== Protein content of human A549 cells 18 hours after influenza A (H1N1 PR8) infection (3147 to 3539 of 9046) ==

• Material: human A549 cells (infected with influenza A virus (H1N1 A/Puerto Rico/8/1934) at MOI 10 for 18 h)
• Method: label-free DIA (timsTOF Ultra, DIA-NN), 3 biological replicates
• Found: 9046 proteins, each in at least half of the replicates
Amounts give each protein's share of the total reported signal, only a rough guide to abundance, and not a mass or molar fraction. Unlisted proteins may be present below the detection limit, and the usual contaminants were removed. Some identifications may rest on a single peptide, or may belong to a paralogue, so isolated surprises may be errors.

Symbol	Protein	Share (ppm)	Found in
MAIP1	m-AAA protease-interacting protein 1, mitochondrial	41	3/3
DHTKD1	2-oxoadipate dehydrogenase complex component E1	41	3/3
TOR1AIP2	Torsin-1A-interacting protein 2	41	3/3
NT5DC2	5'-nucleotidase domain-containing protein 2	41	3/3
OGT	UDP-N-acetylglucosamine--peptide N-acetylglucosaminyltransferase 110 kDa subunit	41	3/3
TACC2	Transforming acidic coiled-coil-containing protein 2	41	3/3
LEPROTL1	Leptin receptor overlapping transcript-like 1	41	3/3
ATP6V1D	V-type proton ATPase subunit D	40	3/3
RPUSD2	Pseudouridylate synthase RPUSD2	40	3/3
PVR	Poliovirus receptor	40	3/3
UQCC2	Ubiquinol-cytochrome c reductase complex assembly factor 2	40	3/3
SMG8	Nonsense-mediated mRNA decay factor SMG8	40	3/3
VPS51	Vacuolar protein sorting-associated protein 51 homolog	40	3/3
CIP2A	Protein CIP2A	40	3/3
WDR74	WD repeat-containing protein 74	40	3/3
TBC1D9B	TBC1 domain family member 9B	40	3/3
CDC27	Cell division cycle protein 27 homolog	40	3/3
PHLDA1	Pleckstrin homology-like domain family A member 1	40	3/3
DENND10	DENN domain-containing protein 10	40	3/3
LDAH	Lipid droplet-associated hydrolase	40	3/3
DCUN1D5	DCN1-like protein 5	40	3/3
NECAP1	Adaptin ear-binding coat-associated protein 1	40	3/3
TRIM56	E3 ubiquitin-protein ligase TRIM56	40	3/3
CTTNBP2NL	CTTNBP2 N-terminal-like protein	40	3/3
WBP4	WW domain-binding protein 4	40	3/3
ALDH5A1	Succinate-semialdehyde dehydrogenase, mitochondrial	40	3/3
DYNLT3	Dynein light chain Tctex-type 3	40	3/3
STRBP	Spermatid perinuclear RNA-binding protein	40	3/3
RBM15	RNA-binding protein 15	40	3/3
CENPB	Major centromere autoantigen B	40	3/3
UBR7	Putative E3 ubiquitin-protein ligase UBR7	40	3/3
NEDD4	E3 ubiquitin-protein ligase NEDD4	40	3/3
ITPKC	Inositol-trisphosphate 3-kinase C	40	3/3
NADSYN1	Glutamine-dependent NAD(+) synthetase	40	3/3
MCMBP	Mini-chromosome maintenance complex-binding protein	40	3/3
SRR	Serine racemase	40	3/3
SMIM12	Small integral membrane protein 12	40	3/3
ARK2N	Protein ARK2N	40	3/3
FUCA2	Plasma alpha-L-fucosidase	40	3/3
NDUFS6	NADH dehydrogenase [ubiquinone] iron-sulfur protein 6, mitochondrial	40	3/3
NELFCD	Negative elongation factor C/D	40	3/3
PRNP	Major prion protein	40	3/3
RHOB	Rho-related GTP-binding protein RhoB	40	3/3
ARMH3	Armadillo-like helical domain-containing protein 3	40	3/3
TTC39C	Tetratricopeptide repeat protein 39C	40	3/3
OSTF1	Osteoclast-stimulating factor 1	40	3/3
YBX1	Y-box-binding protein 1	40	3/3
XAB2	Pre-mRNA-splicing factor SYF1	40	3/3
CSRP2	Cysteine and glycine-rich protein 2	40	3/3
FLRT3	Leucine-rich repeat transmembrane protein FLRT3	40	3/3
DLGAP4	Disks large-associated protein 4	40	3/3
UACA	Uveal autoantigen with coiled-coil domains and ankyrin repeats	40	3/3
LRWD1	Leucine-rich repeat and WD repeat-containing protein 1	40	3/3
NEU1	Sialidase-1	40	3/3
IMPDH1	Inosine-5'-monophosphate dehydrogenase 1	40	3/3
C5orf24	UPF0461 protein C5orf24	40	3/3
COMMD2	COMM domain-containing protein 2	40	3/3
PIP4K2B	Phosphatidylinositol 5-phosphate 4-kinase type-2 beta	40	3/3
RETSAT	All-trans-retinol 13,14-reductase	40	3/3
RFC3	Replication factor C subunit 3	40	3/3
ATXN1L	Ataxin-1-like	39	3/3
UIMC1	BRCA1-A complex subunit RAP80	39	3/3
TSPAN15	Tetraspanin-15	39	3/3
LNPK	Endoplasmic reticulum junction formation protein lunapark	39	3/3
TBC1D2	TBC1 domain family member 2A	39	3/3
SNX27	Sorting nexin-27	39	3/3
SLC11A1	Natural resistance-associated macrophage protein 1	39	2/3
POLR1B	DNA-directed RNA polymerase I subunit RPA2	39	3/3
GOLIM4	Golgi integral membrane protein 4	39	3/3
PI4KA	Phosphatidylinositol 4-kinase alpha	39	3/3
GOLGA4	Golgin subfamily A member 4	39	3/3
SEC24A	Protein transport protein Sec24A	39	3/3
EPS15	Epidermal growth factor receptor substrate 15	39	3/3
ZFX	Zinc finger X-chromosomal protein	39	3/3
PLD2	Phospholipase D2	39	3/3
FUT8	Alpha-(1,6)-fucosyltransferase	39	3/3
EXOSC3	Exosome complex component RRP40	39	3/3
TBCC	Tubulin-specific chaperone C	39	3/3
ZNF622	Cytoplasmic 60S subunit biogenesis factor ZNF622	39	3/3
FRK	Tyrosine-protein kinase FRK	39	3/3
UBE2R2	Ubiquitin-conjugating enzyme E2 R2	39	3/3
SCYL1	N-terminal kinase-like protein	39	3/3
TRAPPC5	Trafficking protein particle complex subunit 5	39	3/3
DHX8	ATP-dependent RNA helicase DHX8	39	3/3
RRP7A	Ribosomal RNA-processing protein 7 homolog A	39	3/3
MAN2B1	Lysosomal alpha-mannosidase	39	3/3
CIAO1	Probable cytosolic iron-sulfur protein assembly protein CIAO1	39	3/3
RABEP1	Rab GTPase-binding effector protein 1	39	3/3
MAPK9	Mitogen-activated protein kinase 9	39	3/3
CADM1	Cell adhesion molecule 1	39	3/3
MAP2	Microtubule-associated protein 2	39	3/3
ASCC1	Activating signal cointegrator 1 complex subunit 1	39	3/3
TPMT	Thiopurine S-methyltransferase	39	3/3
HACL1	2-hydroxyacyl-CoA lyase 1	39	3/3
ITPR2	Inositol 1,4,5-trisphosphate-gated calcium channel ITPR2	39	3/3
MGME1	Mitochondrial genome maintenance exonuclease 1	39	3/3
GMPPA	Mannose-1-phosphate guanylyltransferase regulatory subunit alpha	39	3/3
ITGB3	Integrin beta-3	39	3/3
GPX4	Phospholipid hydroperoxide glutathione peroxidase GPX4	39	3/3
EPS8	Epidermal growth factor receptor kinase substrate 8	39	3/3
CHID1	Chitinase domain-containing protein 1	39	3/3
RAB4B	Ras-related protein Rab-4B	39	3/3
MRPS12	Small ribosomal subunit protein uS12m	39	3/3
RGS22	Regulator of G-protein signaling 22	39	3/3
TTC19	Tetratricopeptide repeat protein 19, mitochondrial	38	3/3
OTUD7B	OTU domain-containing protein 7B	38	3/3
XPC	DNA repair protein complementing XP-C cells	38	3/3
PIK3C2A	Phosphatidylinositol 4-phosphate 3-kinase C2 domain-containing subunit alpha	38	3/3
RIF1	Telomere-associated protein RIF1	38	3/3
TRIP11	Thyroid receptor-interacting protein 11	38	3/3
ACSL4	Long-chain-fatty-acid--CoA ligase 4	38	3/3
CHCHD6	MICOS complex subunit MIC25	38	3/3
TGFB2	Transforming growth factor beta-2 proprotein	38	3/3
CIAO2B	Cytosolic iron-sulfur assembly component 2B	38	3/3
RIDA	2-iminobutanoate/2-iminopropanoate deaminase	38	3/3
BMS1	Ribosome biogenesis protein BMS1 homolog	38	3/3
RWDD4	RWD domain-containing protein 4	38	3/3
DPM3	Dolichol-phosphate mannosyltransferase subunit 3	38	3/3
GINS2	DNA replication complex GINS protein PSF2	38	3/3
PBXIP1	Pre-B-cell leukemia transcription factor-interacting protein 1	38	3/3
WDR46	WD repeat-containing protein 46	38	3/3
SLC30A1	Proton-coupled zinc antiporter SLC30A1	38	3/3
LIN7A	Protein lin-7 homolog A	38	3/3
TSC22D4	TSC22 domain family protein 4	38	3/3
PIGK	GPI-anchor transamidase	38	3/3
CCDC9	Coiled-coil domain-containing protein 9	38	3/3
RMDN1	Regulator of microtubule dynamics protein 1	38	3/3
METTL13	eEF1A lysine and N-terminal methyltransferase	38	3/3
CLASP1	CLIP-associating protein 1	38	3/3
FMC1	Protein FMC1 homolog	38	3/3
AFF4	AF4/FMR2 family member 4	38	3/3
TRABD	TraB domain-containing protein	38	3/3
TRIM26	Tripartite motif-containing protein 26	38	3/3
GHDC	GH3 domain-containing protein	38	3/3
ESF1	ESF1 homolog	38	3/3
USP3	Ubiquitin carboxyl-terminal hydrolase 3	38	3/3
POMK	Protein O-mannose kinase	38	3/3
RAB3D	Ras-related protein Rab-3D	38	3/3
ARFGAP2	ADP-ribosylation factor GTPase-activating protein 2	38	3/3
MIX23	Protein MIX23	38	3/3
POLR2D	DNA-directed RNA polymerase II subunit RPB4	38	3/3
VIPAS39	Spermatogenesis-defective protein 39 homolog	38	3/3
CNNM4	Metal transporter CNNM4	38	3/3
SEPTIN6	Septin-6	38	3/3
ATG4B	Cysteine protease ATG4B	38	3/3
ZNRD2	Protein ZNRD2	38	3/3
MRPL20	Large ribosomal subunit protein bL20m	38	3/3
DOHH	Deoxyhypusine hydroxylase	38	3/3
DCAF8	DDB1- and CUL4-associated factor 8	38	3/3
RBKS	Ribokinase	38	3/3
DAGLB	Diacylglycerol lipase-beta	38	3/3
UTP18	U3 small nucleolar RNA-associated protein 18 homolog	38	3/3
PCGF3	Polycomb group RING finger protein 3	38	3/3
MYD88	Myeloid differentiation primary response protein MyD88	38	3/3
KDM3B	Lysine-specific demethylase 3B	38	3/3
SLC33A1	Acetyl-coenzyme A transporter 1	37	3/3
PRPF39	Pre-mRNA-processing factor 39	37	3/3
CAMK1	Calcium/calmodulin-dependent protein kinase type 1	37	3/3
ABCC4	ATP-binding cassette sub-family C member 4	37	3/3
PHIP	PH-interacting protein	37	3/3
PARD6B	Partitioning defective 6 homolog beta	37	3/3
WDR20	WD repeat-containing protein 20	37	3/3
FGF2	Fibroblast growth factor 2	37	3/3
INTS13	Integrator complex subunit 13	37	3/3
TRAF2	TNF receptor-associated factor 2	37	3/3
MECR	Enoyl-[acyl-carrier-protein] reductase, mitochondrial	37	3/3
CMPK2	UMP-CMP kinase 2, mitochondrial	37	3/3
S100P	Protein S100-P	37	3/3
ACSS2	Acetyl-coenzyme A synthetase, cytoplasmic	37	3/3
MAPRE3	Microtubule-associated protein RP/EB family member 3	37	3/3
BMI1	Polycomb complex protein BMI-1	37	3/3
SGTB	Small glutamine-rich tetratricopeptide repeat-containing protein beta	37	3/3
EIF2B3	Translation initiation factor eIF2B subunit gamma	37	3/3
PYCR1	Pyrroline-5-carboxylate reductase 1, mitochondrial	37	3/3
SLC41A3	Solute carrier family 41 member 3	37	3/3
KPNA1	Importin subunit alpha-5	37	3/3
DHX38	Pre-mRNA-splicing factor ATP-dependent RNA helicase PRP16	37	3/3
GRIPAP1	GRIP1-associated protein 1	37	3/3
NF1	Neurofibromin	37	3/3
CCNT1	Cyclin-T1	37	3/3
SELENOH	Selenoprotein H	37	3/3
PPFIBP1	Liprin-beta-1	37	3/3
SURF6	Surfeit locus protein 6	37	3/3
BICD2	Protein bicaudal D homolog 2	37	3/3
TRIM23	E3 ubiquitin-protein ligase TRIM23	37	3/3
DCPS	m7GpppX diphosphatase	37	3/3
DUS3L	tRNA-dihydrouridine(47) synthase [NAD(P)(+)]-like	37	3/3
SPATS2	Spermatogenesis-associated serine-rich protein 2	37	3/3
ARMC1	Armadillo repeat-containing protein 1	37	3/3
FYCO1	FYVE and coiled-coil domain-containing protein 1	37	3/3
UBIAD1	UbiA prenyltransferase domain-containing protein 1	37	3/3
HMGCL	Hydroxymethylglutaryl-CoA lyase, mitochondrial	37	3/3
UBASH3B	Ubiquitin-associated and SH3 domain-containing protein B	37	3/3
VIL1	Villin-1	37	3/3
DFFA	DNA fragmentation factor subunit alpha	37	3/3
RSL24D1	Probable ribosome biogenesis protein RLP24	37	3/3
REPS1	RalBP1-associated Eps domain-containing protein 1	37	3/3
FKBP1B	Peptidyl-prolyl cis-trans isomerase FKBP1B	37	3/3
CSGALNACT1	Chondroitin sulfate N-acetylgalactosaminyltransferase 1	37	3/3
UGT2A1	UDP-glucuronosyltransferase 2A1	37	3/3
ATPAF2	ATP synthase mitochondrial F1 complex assembly factor 2	37	3/3
UBE3A	Ubiquitin-protein ligase E3A	37	3/3
AP4E1	AP-4 complex subunit epsilon-1	37	3/3
PLCB3	1-phosphatidylinositol 4,5-bisphosphate phosphodiesterase beta-3	37	3/3
PHAX	Phosphorylated adapter RNA export protein	37	3/3
SAP30BP	SAP30-binding protein	37	3/3
HOOK3	Protein Hook homolog 3	37	3/3
ALG8	Dolichyl pyrophosphate Glc1Man9GlcNAc2 alpha-1,3-glucosyltransferase	37	3/3
HAUS8	HAUS augmin-like complex subunit 8	37	3/3
ERCC1	DNA excision repair protein ERCC-1	37	3/3
ERGIC3	Endoplasmic reticulum-Golgi intermediate compartment protein 3	37	3/3
RTN4IP1	NAD(P)H oxidoreductase RTN4IP1, mitochondrial	37	3/3
KIF1B	Kinesin-like protein KIF1B	37	3/3
GFPT2	Glutamine--fructose-6-phosphate aminotransferase [isomerizing] 2	37	3/3
LRRC40	Leucine-rich repeat-containing protein 40	37	3/3
CGAS	Cyclic GMP-AMP synthase	37	3/3
PPP1R10	Serine/threonine-protein phosphatase 1 regulatory subunit 10	37	3/3
DHX33	ATP-dependent RNA helicase DHX33	37	3/3
SAAL1	Protein SAAL1	37	3/3
NXN	Nucleoredoxin	37	3/3
BLOC1S1	Biogenesis of lysosome-related organelles complex 1 subunit 1	37	3/3
UBP1	Upstream-binding protein 1	37	3/3
KNTC1	Kinetochore-associated protein 1	37	3/3
TRIM3	Tripartite motif-containing protein 3	37	3/3
ANXA8L1	Annexin A8-like protein 1	37	3/3
TMEM87A	Transmembrane protein 87A	36	3/3
TTC9C	Tetratricopeptide repeat protein 9C	36	3/3
CHURC1	Protein Churchill	36	3/3
AGL	Glycogen debranching enzyme	36	3/3
DMTN	Dematin	36	3/3
FCF1	rRNA-processing protein FCF1 homolog	36	3/3
CCDC22	Coiled-coil domain-containing protein 22	36	3/3
ILVBL	2-hydroxyacyl-CoA lyase 2	36	3/3
NRP1	Neuropilin-1	36	3/3
DLG1	Disks large homolog 1	36	3/3
STEAP1	STEAP1 protein	36	3/3
GOLGA3	Golgin subfamily A member 3	36	3/3
GTF2F2	General transcription factor IIF subunit 2	36	3/3
SYNRG	Synergin gamma	36	3/3
LIMA1	LIM domain and actin-binding protein 1	36	3/3
MPP2	MAGUK p55 subfamily member 2	36	3/3
RALGAPA2	Ral GTPase-activating protein subunit alpha-2	36	3/3
RNF2	E3 ubiquitin-protein ligase RING2	36	3/3
FN3KRP	Ketosamine-3-kinase	36	3/3
SRGAP1	SLIT-ROBO Rho GTPase-activating protein 1	36	3/3
DCTD	Deoxycytidylate deaminase	36	3/3
TRIM24	Transcription intermediary factor 1-alpha	36	3/3
EHMT2	Histone-lysine N-methyltransferase EHMT2	36	3/3
JUNB	Transcription factor JunB	36	3/3
NDUFA7	NADH dehydrogenase [ubiquinone] 1 alpha subcomplex subunit 7	36	3/3
BOLA3	BolA-like protein 3	36	3/3
GOLM1	Golgi membrane protein 1	36	3/3
UBE2A	Ubiquitin-conjugating enzyme E2 A	36	3/3
SRPK2	SRSF protein kinase 2	36	3/3
LRRFIP2	Leucine-rich repeat flightless-interacting protein 2	36	3/3
PLD1	Phospholipase D1	36	3/3
MFSD10	Major facilitator superfamily domain-containing protein 10	36	3/3
PPWD1	Peptidylprolyl isomerase domain and WD repeat-containing protein 1	36	3/3
RPS4Y1	Small ribosomal subunit protein eS4, Y isoform 1	36	3/3
NCK1	SH2/SH3 adapter protein NCK1	36	3/3
LSG1	Large subunit GTPase 1 homolog	36	3/3
TP53RK	EKC/KEOPS complex subunit TP53RK	36	3/3
TMEM126A	Transmembrane protein 126A	36	3/3
CCZ1B/CCZ1	Vacuolar fusion protein CCZ1 homolog B	36	3/3
KIF21A	Kinesin-like protein KIF21A	36	3/3
TUBGCP2	Gamma-tubulin complex component 2	36	3/3
YEATS2	YEATS domain-containing protein 2	36	3/3
ZC3HAV1L	Zinc finger CCCH-type antiviral protein 1-like	36	3/3
CCDC86	Coiled-coil domain-containing protein 86	36	3/3
RRAS2	Ras-related protein R-Ras2	36	3/3
SYNPO	Synaptopodin	36	3/3
PSEN1	Presenilin-1	36	3/3
METTL16	RNA N(6)-adenosine-methyltransferase METTL16	36	3/3
TRMT6	tRNA (adenine(58)-N(1))-methyltransferase non-catalytic subunit TRM6	36	3/3
OXSM	3-oxoacyl-[acyl-carrier-protein] synthase, mitochondrial	36	3/3
MSI2	RNA-binding protein Musashi homolog 2	36	3/3
ANKRD46	Ankyrin repeat domain-containing protein 46	36	3/3
HDGFL3	Hepatoma-derived growth factor-related protein 3	36	3/3
QRICH1	Transcriptional regulator QRICH1	36	3/3
AQR	RNA helicase aquarius	36	3/3
BTN2A1	Butyrophilin subfamily 2 member A1	36	3/3
CUL5	Cullin-5	36	3/3
OSBPL8	Oxysterol-binding protein-related protein 8	36	3/3
ARL2BP	ADP-ribosylation factor-like protein 2-binding protein	36	3/3
MRPL51	Large ribosomal subunit protein mL51	36	3/3
LITAF	Lipopolysaccharide-induced tumor necrosis factor-alpha factor	36	3/3
RPP30	Ribonuclease P protein subunit p30	36	3/3
HAUS6	HAUS augmin-like complex subunit 6	36	3/3
ARHGAP12	Rho GTPase-activating protein 12	36	3/3
CNOT2	CCR4-NOT transcription complex subunit 2	36	3/3
TBC1D2B	TBC1 domain family member 2B	36	3/3
CMC1	COX assembly mitochondrial protein homolog	36	3/3
EPN2	Epsin-2	35	3/3
NOA1	Nitric oxide-associated protein 1	35	3/3
PPOX	Protoporphyrinogen oxidase	35	3/3
PHF12	PHD finger protein 12	35	3/3
FNTB	Protein farnesyltransferase subunit beta	35	3/3
NCOR1	Nuclear receptor corepressor 1	35	3/3
GIT1	ARF GTPase-activating protein GIT1	35	3/3
MED23	Mediator of RNA polymerase II transcription subunit 23	35	3/3
CIAO2A	Cytosolic iron-sulfur assembly component 2A	35	3/3
BCAS2	Pre-mRNA-splicing factor SPF27	35	3/3
DICER1	Endoribonuclease Dicer	35	3/3
NOSIP	Nitric oxide synthase-interacting protein	35	3/3
ABLIM1	Actin-binding LIM protein 1	35	3/3
MAK16	Protein MAK16 homolog	35	3/3
RIOK1	Serine/threonine-protein kinase RIO1	35	3/3
CYP20A1	Cytochrome P450 20A1	35	3/3
PI4K2A	Phosphatidylinositol 4-kinase type 2-alpha	35	3/3
ODR4	Protein odr-4 homolog	35	3/3
PSMG2	Proteasome assembly chaperone 2	35	3/3
SRRM1	Serine/arginine repetitive matrix protein 1	35	3/3
DERA	Deoxyribose-phosphate aldolase	35	3/3
TRAPPC4	Trafficking protein particle complex subunit 4	35	3/3
NEPRO	Nucleolus and neural progenitor protein	35	3/3
RRP1B	Ribosomal RNA processing protein 1 homolog B	35	3/3
CPSF3	Cleavage and polyadenylation specificity factor subunit 3	35	3/3
WDR55	WD repeat-containing protein 55	35	3/3
MNAT1	CDK-activating kinase assembly factor MAT1	35	3/3
VPS52	Vacuolar protein sorting-associated protein 52 homolog	35	3/3
CLCC1	Chloride channel CLIC-like protein 1	35	3/3
RPS29	Small ribosomal subunit protein uS14	35	3/3
BRD2	Bromodomain-containing protein 2	35	3/3
BRCC3	Lys-63-specific deubiquitinase BRCC36	35	3/3
PDPK1	3-phosphoinositide-dependent protein kinase 1	35	3/3
ARHGAP5	Rho GTPase-activating protein 5	35	3/3
POLRMT	DNA-directed RNA polymerase, mitochondrial	35	3/3
PLBD2	Putative phospholipase B-like 2	35	3/3
ANKLE2	Ankyrin repeat and LEM domain-containing protein 2	35	3/3
RSRC2	Arginine/serine-rich coiled-coil protein 2	35	3/3
PHF14	PHD finger protein 14	35	3/3
AGFG1	Arf-GAP domain and FG repeat-containing protein 1	35	3/3
ETHE1	Persulfide dioxygenase ETHE1, mitochondrial	35	3/3
NELFE	Negative elongation factor E	35	3/3
OAS1	2'-5'-oligoadenylate synthase 1	35	3/3
CSNK1G1	Casein kinase I isoform gamma-1	35	3/3
TTC27	Tetratricopeptide repeat protein 27	35	3/3
PUS1	Pseudouridylate synthase 1 homolog	35	3/3
REXO4	RNA exonuclease 4	35	3/3
RIC8A	Chaperone Ric-8A	35	3/3
NDRG3	Protein NDRG3	35	3/3
APPL1	DCC-interacting protein 13-alpha	35	3/3
RNASEL	2-5A-dependent ribonuclease	35	3/3
MOCS2	Molybdopterin synthase sulfur carrier subunit	35	3/3
SLC25A35	Solute carrier family 25 member 35	35	3/3
EXOC6	Exocyst complex component 6	34	3/3
PM20D2	Xaa-Arg dipeptidase	34	3/3
BRIX1	Ribosome biogenesis protein BRX1 homolog	34	3/3
POLR2F	DNA-directed RNA polymerases I, II, and III subunit RPABC2	34	3/3
MTX3	Metaxin-3	34	3/3
ARMCX3	Armadillo repeat-containing X-linked protein 3	34	3/3
APOBEC3F	DNA dC->dU-editing enzyme APOBEC-3F	34	3/3
FAM169A	Soluble lamin-associated protein of 75 kDa	34	3/3
SETD7	Histone-lysine N-methyltransferase SETD7	34	3/3
TANGO6	Transport and Golgi organization protein 6 homolog	34	3/3
NUMB	Protein numb homolog	34	3/3
SNAPIN	SNARE-associated protein Snapin	34	3/3
NDUFC2	NADH dehydrogenase [ubiquinone] 1 subunit C2	34	3/3
AHCTF1	Protein ELYS	34	3/3
FAF1	FAS-associated factor 1	34	3/3
CALCOCO2	Calcium-binding and coiled-coil domain-containing protein 2	34	3/3
NCAPG	Condensin complex subunit 3	34	3/3
HSPB8	Heat shock protein beta-8	34	3/3
LRP6	Low-density lipoprotein receptor-related protein 6	34	3/3
LIG1	DNA ligase 1	34	3/3
FOXK1	Forkhead box protein K1	34	3/3
LCN2	Neutrophil gelatinase-associated lipocalin	34	3/3
SMG1	Serine/threonine-protein kinase SMG1	34	3/3
CEMIP2	Cell surface hyaluronidase CEMIP2	34	3/3
SPTLC1	Serine palmitoyltransferase 1	34	3/3
NSMCE3	Non-structural maintenance of chromosomes element 3 homolog	34	3/3
TBCD	Tubulin-specific chaperone D	34	3/3
PEX14	Peroxisomal membrane protein PEX14	34	3/3
VPS45	Vacuolar protein sorting-associated protein 45	34	3/3
NEDD4L	E3 ubiquitin-protein ligase NEDD4-like	34	3/3
PAN2	PAN2-PAN3 deadenylation complex catalytic subunit PAN2	34	3/3
SCAND1	SCAN domain-containing protein 1	34	3/3
CHRAC1	Chromatin accessibility complex protein 1	34	3/3
MRPL30	Large ribosomal subunit protein uL30m	34	3/3
ASTE1	Single-strand DNA endonuclease ASTE1	34	3/3
TBC1D8B	TBC1 domain family member 8B	34	3/3
GCC2	GRIP and coiled-coil domain-containing protein 2	34	3/3
CD46	Membrane cofactor protein	34	3/3
TMX4	Thioredoxin-related transmembrane protein 4	34	3/3
SLC2A3	Solute carrier family 2, facilitated glucose transporter member 3	34	3/3
PDPR	Pyruvate dehydrogenase phosphatase regulatory subunit, mitochondrial	34	3/3
IGFBP4	Insulin-like growth factor-binding protein 4	34	3/3
XPNPEP3	Xaa-Pro aminopeptidase 3	34	3/3
OCRL	Inositol polyphosphate 5-phosphatase OCRL	34	3/3
MRPL33	Large ribosomal subunit protein bL33m	34	3/3
MSRA	Mitochondrial peptide methionine sulfoxide reductase	34	3/3
PHF3	PHD finger protein 3	34	3/3
CLK1	Dual specificity protein kinase CLK1	34	3/3